# Sus scrofa SNAPIN (SNARE-associated protein Snapin)

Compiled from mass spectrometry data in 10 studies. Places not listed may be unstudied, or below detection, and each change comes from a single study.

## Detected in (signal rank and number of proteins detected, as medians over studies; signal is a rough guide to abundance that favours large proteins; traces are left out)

heart left ventricle [no. 1800 of 3500 (1 study)]
pancreas [no. 2600 of 6500 (2 studies, 1300 to 4000)]
lung [no. 2400 of 4600 (1 study)]
distal colon [no. 2100 of 3200 (1 study)]
liver [no. 3100 of 5600 (1 study)]
pancreatic ductal organoids [no. 3800 of 8300 (1 study)]
longissimus dorsi muscle [no. 3300 of 5100 (1 study)]
right ventricle [no. 3500 of 5000 (1 study)]
caudate nucleus [no. 3500 of 5100 (1 study)]